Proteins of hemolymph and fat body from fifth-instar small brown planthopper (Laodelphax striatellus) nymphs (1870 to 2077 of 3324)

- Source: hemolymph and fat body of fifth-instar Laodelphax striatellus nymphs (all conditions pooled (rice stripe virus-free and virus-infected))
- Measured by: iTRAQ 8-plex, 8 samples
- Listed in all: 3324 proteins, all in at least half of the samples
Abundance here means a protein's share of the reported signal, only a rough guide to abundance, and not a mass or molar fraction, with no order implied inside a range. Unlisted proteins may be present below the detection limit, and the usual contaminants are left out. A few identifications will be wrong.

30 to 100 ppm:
gene_or_accession,protein,matched_species
axe1,sp_Q99034_AXE1_HYPJE Acetylxylan esterase,Hypocrea jecorina
Cluster-10087.0,XP_004342960.1 eukaryotic porin,Capsaspora owczarzaki
Cluster-10253.0,XP_009057287.1 hypothetical protein LOTGIDRAFT_217135,Lottia gigantea
Cluster-10350.0,KNC76542.1 proteasome subunit alpha type-5,Sphaeroforma arctica
Cluster-1051.0,XP_004992362.1 adenosine kinase b,Salpingoeca rosetta
Cluster-10607.0,XP_022190626.1 uncharacterized protein LOC111048947,Nilaparvata lugens
Cluster-10656.0,XP_003288854.1 hypothetical protein DICPUDRAFT_79639,Dictyostelium purpureum
Cluster-10774.0,"XP_002125465.1 PREDICTED: alanine--tRNA ligase, cytoplasmic",Ciona intestinalis
Cluster-10875.0,XP_020617442.1 polyadenylate-binding protein 4-like,Orbicella faveolata
Cluster-11276.0,XP_014154546.1 14-3-3 family protein epsilon,Sphaeroforma arctica
Cluster-11426.2,XP_021339531.1 60S ribosomal protein L15-A-like,Mizuhopecten yessoensis
Cluster-11433.1,XP_004365775.1 hypothetical protein CAOG_00904,Capsaspora owczarzaki
Cluster-11455.3,XP_022187850.1 LOW QUALITY PROTEIN: DNA replication licensing factor Mcm6-like,Nilaparvata lugens
Cluster-11799.0,EGD73341.1 hypothetical protein PTSG_05053,Salpingoeca rosetta
Cluster-11986.0,XP_022204256.1 mitochondrial import inner membrane translocase subunit TIM10-like,Nilaparvata lugens
Cluster-12435.0,"XP_011567946.1 PREDICTED: probable enoyl-CoA hydratase, mitochondrial",Plutella xylostella
Cluster-1682.0,XP_017774274.1 PREDICTED: 60S ribosomal protein L19,Nicrophorus vespilloides
Cluster-1716.0,XP_022322647.1 LOW QUALITY PROTEIN: uncharacterized protein LOC111124078,Crassostrea virginica
Cluster-1803.0,XP_022204818.1 probable 60S ribosomal protein L28e,Nilaparvata lugens
Cluster-1835.0,KDR10640.1 Nucleoporin Nup43,Zootermopsis nevadensis
Cluster-2149.0,AMD09933.1 small heat shock protein 2,Laodelphax striatellus
Cluster-2165.0,XP_013190092.1 PREDICTED: cytochrome b-c1 complex subunit 8-like,Amyelois transitella
Cluster-2230.0,"XP_021339497.1 40S ribosomal protein S11-A-like, partial",Mizuhopecten yessoensis
Cluster-2432.0,CDJ88057.1 SPla RYanodine receptor SPRY and Beta-lactamase domain containing protein,Haemonchus contortus
Cluster-2673.0,XP_004925882.1 Golgi to ER traffic protein 4 homolog isoform X1,Bombyx mori
Cluster-3810.0,ELU04110.1 hypothetical protein CAPTEDRAFT_149217,Capitella teleta
Cluster-3959.0,"AQT27216.1 putative methionine adenosyltransferase, partial",Nilaparvata lugens
Cluster-4085.0,"CRG94866.1 rhoptry protein, putative",Plasmodium gallinaceum
Cluster-4379.0,XP_022188296.1 LOW QUALITY PROTEIN: large proline-rich protein bag6-A-like,Nilaparvata lugens
Cluster-4451.0,XP_002742328.1 PREDICTED: eukaryotic peptide chain release factor subunit 1-like,Saccoglossus kowalevskii
Cluster-4553.0,CBY08415.1 unnamed protein product,Oikopleura dioica
Cluster-4641.0,"ELR23348.1 eukaryotic initiation factor, putative",Acanthamoeba castellanii
Cluster-4821.0,CEO96872.1 hypothetical protein PBRA_005476,Plasmodiophora brassicae
Cluster-4998.0,XP_016950664.1 PREDICTED: LOW QUALITY PROTEIN: maltose permease MAL31-like,Drosophila biarmipes
Cluster-5739.0,PRP89035.1 short-chain dehydrogenase,Planoprotostelium fungivorum
Cluster-5964.0,"XP_022204026.1 ATP synthase subunit gamma, mitochondrial-like",Nilaparvata lugens
Cluster-6374.0,EAL64774.1 NADH-cytochrome b5 reductase,Dictyostelium discoideum
Cluster-6870.0,XP_009043798.1 hypothetical protein LOTGIDRAFT_227913,Lottia gigantea
Cluster-7132.0,"AQT27276.1 putative threonine ammonia-lyase, partial",Nilaparvata lugens
Cluster-7454.0,AGU16451.1 cytochrome P450 CYP315A1,Laodelphax striatellus
Cluster-7591.10152,XP_022185637.1 alpha-tocopherol transfer protein-like isoform X1,Nilaparvata lugens
Cluster-7591.10464,XP_022193986.1 small nuclear ribonucleoprotein-associated protein B-like,Nilaparvata lugens
Cluster-7591.10531,XP_022185442.1 putative uncharacterized protein DDB_G0282133,Nilaparvata lugens
Cluster-7591.10709,"XP_014279250.1 ATP synthase subunit delta, mitochondrial",Halyomorpha halys
Cluster-7591.10810,XP_003705406.1 PREDICTED: protein Peter pan,Megachile rotundata
Cluster-7591.10991,"XP_022191928.1 39S ribosomal protein L22, mitochondrial-like isoform X1",Nilaparvata lugens
Cluster-7591.11038,XP_022203507.1 solute carrier family 25 member 46-like,Nilaparvata lugens
Cluster-7591.11135,XP_014239388.1 elongin-B isoform X2,Cimex lectularius
Cluster-7591.11308,XP_022188822.1 ribosome biogenesis protein NSA2 homolog,Nilaparvata lugens
Cluster-7591.11425,XP_022192397.1 transferrin,Nilaparvata lugens
Cluster-7591.11441,XP_022190870.1 choline..ethanolaminephosphotransferase 1 isoform X2,Nilaparvata lugens
Cluster-7591.11491,XP_022187902.1 armadillo repeat-containing protein 6 homolog,Nilaparvata lugens
Cluster-7591.11499,XP_022187062.1 cuticle protein 21-like,Nilaparvata lugens
Cluster-7591.11544,PNF43496.1 Protein phosphatase 1B,Cryptotermes secundus
Cluster-7591.11560,AMZ00351.1 Ras superfamily small GTPase K-Ras,Nilaparvata lugens
Cluster-7591.11813,XP_022192809.1 cuticle protein 16.5-like,Nilaparvata lugens
Cluster-7591.11822,"XP_018916899.1 PREDICTED: paramyosin, long form-like isoform X2",Bemisia tabaci
Cluster-7591.11862,XP_022191471.1 signal transducing adapter molecule 1,Nilaparvata lugens
Cluster-7591.11930,XP_022187610.1 uncharacterized protein LOC111046387,Nilaparvata lugens
Cluster-7591.11965,XP_022204668.1 superoxide dismutase,Nilaparvata lugens
Cluster-7591.12352,XP_022195932.1 serine-arginine protein 55 isoform X2,Nilaparvata lugens
Cluster-7591.12534,PNF38434.1 Exportin-7,Cryptotermes secundus
Cluster-7591.12615,XP_022192324.1 peroxidase-like,Nilaparvata lugens
Cluster-7591.12784,XP_022196779.1 transcriptional regulator ATRX homolog,Nilaparvata lugens
Cluster-7591.12838,XP_018900699.1 PREDICTED: DNA replication licensing factor Mcm2,Bemisia tabaci
Cluster-7591.13087,XP_022193550.1 uncharacterized protein LOC111051352 isoform X1,Nilaparvata lugens
Cluster-7591.13097,XP_022207755.1 transmembrane protein 186-like,Nilaparvata lugens
Cluster-7591.13117,XP_021941386.1 poly..rC..-binding protein 3 isoform X2,Zootermopsis nevadensis
Cluster-7591.13254,"XP_022200416.1 NADH dehydrogenase [ubiquinone] iron-sulfur protein 4, mitochondrial",Nilaparvata lugens
Cluster-7591.13320,"KYN17281.1 hypothetical protein ALC57_10501, partial",Trachymyrmex cornetzi
Cluster-7591.13404,XP_022195016.1 proteasome subunit beta type-1,Nilaparvata lugens
Cluster-7591.13626,"XP_022207725.1 interleukin-1 receptor-associated kinase 4-like, partial",Nilaparvata lugens
Cluster-7591.13679,AEY80033.1 glutathione S-transferase T1,Laodelphax striatellus
Cluster-7591.13694,XP_022198144.1 inositol hexakisphosphate and diphosphoinositol-pentakisphosphate kinase 2-like,Nilaparvata lugens
Cluster-7591.13775,XP_022188120.1 very long-chain-fatty-acid--CoA ligase bubblegum-like,Nilaparvata lugens
Cluster-7591.13791,XP_022189979.1 la-related protein 6,Nilaparvata lugens
Cluster-7591.13900,XP_022188791.1 LOW QUALITY PROTEIN: proton-associated sugar transporter A-like,Nilaparvata lugens
Cluster-7591.13902,XP_022205275.1 nucleolysin TIAR,Nilaparvata lugens
Cluster-7591.13905,XP_022207717.1 E3 ubiquitin-protein ligase CHIP,Nilaparvata lugens
Cluster-7591.13956,XP_022207953.1 TBC1 domain family member 15-like,Nilaparvata lugens
Cluster-7591.13976,XP_022186825.1 40S ribosomal protein S21,Nilaparvata lugens
Cluster-7591.14168,"XP_022203017.1 protein Gawky, partial",Nilaparvata lugens
Cluster-7591.14293,"XP_022205211.1 uncharacterized protein LOC111061824, partial",Nilaparvata lugens
Cluster-7591.14429,XP_022205996.1 serine..threonine-protein phosphatase 4 regulatory subunit 2-like,Nilaparvata lugens
Cluster-7591.14566,XP_022204533.1 upstream activation factor subunit spp27-like,Nilaparvata lugens
Cluster-7591.14623,XP_022195407.1 mitochondrial inner membrane protein OXA1L-like,Nilaparvata lugens
Cluster-7591.14666,XP_022187631.1 serine..threonine-protein kinase tricorner isoform X2,Nilaparvata lugens
Cluster-7591.14763,XP_022198496.1 RNA-binding protein fusilli,Nilaparvata lugens
Cluster-7591.15180,XP_022191050.1 high affinity nerve growth factor receptor-like,Nilaparvata lugens
Cluster-7591.15219,XP_022198629.1 far upstream element-binding protein 1-like,Nilaparvata lugens
Cluster-7591.15656,XP_022192982.1 charged multivesicular body protein 6,Nilaparvata lugens
Cluster-7591.15778,XP_022186816.1 ..E3-independent.. E2 ubiquitin-conjugating enzyme,Nilaparvata lugens
Cluster-7591.15904,XP_022205050.1 sterile alpha and TIR motif-containing protein 1,Nilaparvata lugens
Cluster-7591.15919,"XP_022200234.1 fructose-1,6-bisphosphatase 1-like",Nilaparvata lugens
Cluster-7591.15970,XP_022205174.1 oxysterol-binding protein 1,Nilaparvata lugens
Cluster-7591.15976,XP_021922885.1 isocitrate dehydrogenase,Zootermopsis nevadensis
Cluster-7591.16004,XP_022188213.1 mitochondrial fission 1 protein-like,Nilaparvata lugens
Cluster-7591.16112,"XP_022204760.1 aspartate--tRNA ligase, cytoplasmic",Nilaparvata lugens
Cluster-7591.16163,XP_022188055.1 ubiquitin-conjugating enzyme E2 N,Nilaparvata lugens
Cluster-7591.16226,"XP_022203754.1 alpha-..1,6..-fucosyltransferase-like, partial",Nilaparvata lugens
Cluster-7591.16244,XP_022201157.1 pre-mRNA 3'-end-processing factor FIP1-like,Nilaparvata lugens
Cluster-7591.16255,XP_022185056.1 alanine aminotransferase 2-like isoform X2,Nilaparvata lugens
Cluster-7591.16345,XP_022201078.1 zinc phosphodiesterase ELAC protein 2-like,Nilaparvata lugens
Cluster-7591.16519,XP_022202480.1 mitochondrial ribonuclease P protein 1 homolog,Nilaparvata lugens
Cluster-7591.16881,XP_012258680.1 transportin-1,Athalia rosae
Cluster-7591.17226,XP_003704470.2 PREDICTED: neuronal calcium sensor 2 isoform X1,Megachile rotundata
Cluster-7591.17248,XP_022191066.1 nuclear RNA export factor 1,Nilaparvata lugens
Cluster-7591.17326,XP_022184804.1 LOW QUALITY PROTEIN: zinc finger CCCH domain-containing protein 13-like,Nilaparvata lugens
Cluster-7591.17367,XP_022195984.1 minor histocompatibility antigen H13,Nilaparvata lugens
Cluster-7591.17459,XP_022184779.1 probable ubiquitin carboxyl-terminal hydrolase FAF-X,Nilaparvata lugens
Cluster-7591.17595,XP_022192383.1 endoplasmic reticulum-Golgi intermediate compartment protein 2-like,Nilaparvata lugens
Cluster-7591.1768,"XP_022194273.1 mediator of RNA polymerase II transcription subunit 12-like, partial",Nilaparvata lugens
Cluster-7591.17780,XP_022186084.1 neurogenic protein mastermind-like,Nilaparvata lugens
Cluster-7591.18010,XP_018904403.1 PREDICTED: CCR4-NOT transcription complex subunit 6-like,Bemisia tabaci
Cluster-7591.18153,"XP_022197315.1 tyrosine--tRNA ligase, cytoplasmic",Nilaparvata lugens
Cluster-7591.18170,XP_022202091.1 transmembrane protein 135-like,Nilaparvata lugens
Cluster-7591.18176,"XP_022189954.1 GTP:AMP phosphotransferase AK3, mitochondrial-like",Nilaparvata lugens
Cluster-7591.18286,XP_022198994.1 casein kinase I,Nilaparvata lugens
Cluster-7591.18373,XP_022198980.1 mesencephalic astrocyte-derived neurotrophic factor homolog,Nilaparvata lugens
Cluster-7591.18402,XP_022206041.1 uncharacterized protein LOC111062654,Nilaparvata lugens
Cluster-7591.18412,XP_022189595.1 uncharacterized protein LOC111048063,Nilaparvata lugens
Cluster-7591.1843,AJO25047.1 beta-N-acetylhexosaminidase,Nilaparvata lugens
Cluster-7591.18433,XP_022186821.1 transcriptional regulator ATRX-like,Nilaparvata lugens
Cluster-7591.18454,XP_022202475.1 phospholipase DDHD1-like,Nilaparvata lugens
Cluster-7591.18602,XP_022189836.1 RISC-loading complex subunit tarbp2-like isoform X2,Nilaparvata lugens
Cluster-7591.18989,XP_022184285.1 importin subunit alpha-3,Nilaparvata lugens
Cluster-7591.19060,XP_022196965.1 putative phosphatidate phosphatase isoform X3,Nilaparvata lugens
Cluster-7591.19125,XP_022201436.1 NEDD8-conjugating enzyme Ubc12-like,Nilaparvata lugens
Cluster-7591.19257,XP_022187713.1 transmembrane and coiled-coil domains protein 2 isoform X1,Nilaparvata lugens
Cluster-7591.19826,XP_022184819.1 alanine aminotransferase 2-like isoform X1,Nilaparvata lugens
Cluster-7591.19870,XP_014258775.1 ATP-dependent helicase brm isoform X2,Cimex lectularius
Cluster-7591.20136,AJW31565.1 mitochondrial import inner membrane translocase subunit Tim13,Laodelphax striatellus
Cluster-7591.20247,"XP_022206960.1 39S ribosomal protein L40, mitochondrial, partial",Nilaparvata lugens
Cluster-7591.20267,"XP_008557386.1 PREDICTED: probable 39S ribosomal protein L49, mitochondrial",Microplitis demolitor
Cluster-7591.20339,XP_022191743.1 LOW QUALITY PROTEIN: uncharacterized protein PFB0145c-like,Nilaparvata lugens
Cluster-7591.20633,XP_022185795.1 fatty acyl-CoA reductase wat-like,Nilaparvata lugens
Cluster-7591.20726,XP_022195085.1 surfeit locus protein 1,Nilaparvata lugens
Cluster-7591.20765,XP_022196275.1 pre-mRNA 3' end processing protein WDR33-like,Nilaparvata lugens
Cluster-7591.20863,XP_022204102.1 ubiquitin carboxyl-terminal hydrolase 16-like,Nilaparvata lugens
Cluster-7591.20868,XP_022191310.1 alpha-mannosidase 2,Nilaparvata lugens
Cluster-7591.20885,XP_022196614.1 UDP-glucuronosyltransferase 1-3-like,Nilaparvata lugens
Cluster-7591.20888,XP_022196236.1 mitochondrial inner membrane protease ATP23 homolog,Nilaparvata lugens
Cluster-7591.21087,XP_022185664.1 WASH complex subunit 4,Nilaparvata lugens
Cluster-7591.21133,"XP_022197825.1 39S ribosomal protein L14, mitochondrial isoform X1",Nilaparvata lugens
Cluster-7591.21633,XP_022188557.1 cleavage stimulation factor subunit 2 tau variant,Nilaparvata lugens
Cluster-7591.21636,XP_022188299.1 plexin-A1,Nilaparvata lugens
Cluster-7591.21957,XP_022207804.1 serine..threonine-protein kinase Genghis Khan,Nilaparvata lugens
Cluster-7591.22020,XP_022195408.1 transcription factor 25,Nilaparvata lugens
Cluster-7591.22035,XP_022207004.1 protein ELYS,Nilaparvata lugens
Cluster-7591.22228,XP_022191178.1 barrier-to-autointegration factor,Nilaparvata lugens
Cluster-7591.22802,XP_001602070.1 PREDICTED: probable ATP-dependent RNA helicase DDX23,Nasonia vitripennis
Cluster-7591.232,"XP_022189445.1 39S ribosomal protein S18a, mitochondrial",Nilaparvata lugens
Cluster-7591.23336,XP_022184106.1 protein disulfide-isomerase TMX3-like,Nilaparvata lugens
Cluster-7591.23394,XP_022200455.1 LOW QUALITY PROTEIN: formin-like protein CG32138,Nilaparvata lugens
Cluster-7591.23526,"XP_022194145.1 5-oxoprolinase, partial",Nilaparvata lugens
Cluster-7591.23718,XP_014288318.1 uncharacterized protein LOC106688400 isoform X2,Halyomorpha halys
Cluster-7591.3122,XP_014284544.1 glycerol kinase-like,Halyomorpha halys
Cluster-7591.3666,"ANJ04684.1 rho GTPase-activating protein, partial",Nilaparvata lugens
Cluster-7591.3929,XP_022184253.1 uncharacterized protein LOC111043576,Nilaparvata lugens
Cluster-7591.3994,"XP_022188151.1 39S ribosomal protein L54, mitochondrial",Nilaparvata lugens
Cluster-7591.4094,XP_022184837.1 thiamine transporter 2-like,Nilaparvata lugens
Cluster-7591.4138,XP_022191377.1 polymerase delta-interacting protein 2-like isoform X3,Nilaparvata lugens
Cluster-7591.4372,"XP_022186380.1 28S ribosomal protein S17, mitochondrial",Nilaparvata lugens
Cluster-7591.4385,XP_014281362.1 serine..threonine-protein kinase RIO2,Halyomorpha halys
Cluster-7591.4563,XP_022185945.1 transmembrane protein 245,Nilaparvata lugens
Cluster-7591.4569,XP_023703710.1 low-density lipoprotein receptor-related protein 2,Cryptotermes secundus
Cluster-7591.4602,XP_022190914.1 zinc finger protein on ecdysone puffs-like isoform X3,Nilaparvata lugens
Cluster-7591.4613,XP_022198135.1 probable ATP-dependent RNA helicase kurz,Nilaparvata lugens
Cluster-7591.5013,"BAN21154.1 NADH dehydrogenase, putative",Riptortus pedestris
Cluster-7591.512,XP_022198473.1 uncharacterized protein LOC111055564,Nilaparvata lugens
Cluster-7591.5131,XP_023710834.1 AP-1 complex subunit gamma-1 isoform X2,Cryptotermes secundus
Cluster-7591.5449,XP_022200253.1 carbonic anhydrase-like,Nilaparvata lugens
Cluster-7591.5634,XP_022184105.1 calcineurin B homologous protein 1,Nilaparvata lugens
Cluster-7591.5857,XP_022190919.1 uncharacterized protein LOC111049206,Nilaparvata lugens
Cluster-7591.5917,BAP87106.1 EF-hand motif protein,Nilaparvata lugens
Cluster-7591.5997,XP_023701784.1 serine..threonine-protein phosphatase 6 regulatory ankyrin repeat subunit A-like isoform X2,Cryptotermes secundus
Cluster-7591.6826,XP_022200415.1 sorting nexin-2,Nilaparvata lugens
Cluster-7591.7404,ACO15429.1 Transcription factor BTF3 homolog 4,Caligus clemensi
Cluster-7591.8051,"XP_022206303.1 staphylococcal nuclease domain-containing protein 1-like, partial",Nilaparvata lugens
Cluster-7591.8405,XP_022193261.1 protein FAM76A,Nilaparvata lugens
Cluster-7591.8668,"XP_022206049.1 trimethyllysine dioxygenase, mitochondrial-like",Nilaparvata lugens
Cluster-7591.8696,AKQ09615.1 ribosomal protein S6 kinase alpha-2,Nilaparvata lugens
Cluster-7591.8718,XP_022194525.1 splicing factor 3B subunit 4,Nilaparvata lugens
Cluster-7591.8873,"XP_022199708.1 probable 28S ribosomal protein S16, mitochondrial",Nilaparvata lugens
Cluster-7591.8972,XP_022186543.1 cytoplasmic FMR1-interacting protein-like,Nilaparvata lugens
Cluster-7591.9084,XP_022185556.1 esterase E4-like,Nilaparvata lugens
Cluster-7591.9598,XP_022185711.1 COP9 signalosome complex subunit 3-like,Nilaparvata lugens
Cluster-7591.9736,XP_022184347.1 transportin-3-like,Nilaparvata lugens
Cluster-7591.9760,"XP_022197133.1 procollagen-lysine,2-oxoglutarate 5-dioxygenase 3",Nilaparvata lugens
Cluster-7591.9872,APA33909.1 seminal fluid protein,Nilaparvata lugens
Cluster-7591.9942,XP_022196039.1 glutaredoxin-like,Nilaparvata lugens
Cluster-7794.0,PRP86633.1 hypothetical protein PROFUN_05112,Planoprotostelium fungivorum
Cluster-8255.0,"AQT27241.1 putative ketol-acid reductoisomerase, partial",Nilaparvata lugens
Cluster-8261.0,XP_004347333.1 V-type H+ ATPase subunit E,Capsaspora owczarzaki
Cluster-8317.0,XP_008559359.1 PREDICTED: nuclear pore glycoprotein p62,Microplitis demolitor
Cluster-8384.0,XP_004348759.1 hypothetical protein CAOG_02009,Capsaspora owczarzaki
Cluster-8625.0,XP_003144310.1 T-complex protein 1 subunit delta,Loa loa
Cluster-8651.0,KYR01833.1 3-phosphoglycerate dehydrogenase,Tieghemostelium lacteum
Cluster-8738.0,"AQT27110.1 putative chorismate synthase, partial",Nilaparvata lugens
Cluster-8943.1,XP_022204309.1 proteasomal ubiquitin receptor ADRM1-B-like,Nilaparvata lugens
Cluster-9019.1,"SCL84296.1 Imidazoleglycerol-phosphate dehydratase, putative",Plasmodium chabaudi
Cluster-9115.0,"XP_973021.1 PREDICTED: lon protease homolog, mitochondrial isoform X2",Tribolium castaneum
Cluster-9133.0,"XP_013068069.1 PREDICTED: 6-phosphogluconate dehydrogenase, decarboxylating-like",Biomphalaria glabrata
Cluster-9417.0,KYQ93450.1 glutamate-tRNA ligase,Tieghemostelium lacteum
Cluster-955.0,"XP_022204234.1 tryptophan--tRNA ligase, mitochondrial-like",Nilaparvata lugens
Cluster-9642.0,KPI94196.1 40S ribosomal protein S27,Papilio xuthus
Cluster-9744.0,XP_022185627.1 LOW QUALITY PROTEIN: vacuolar protein sorting-associated protein 45,Nilaparvata lugens
Cluster-9822.0,XP_021930263.1 LOW QUALITY PROTEIN: CAD protein,Zootermopsis nevadensis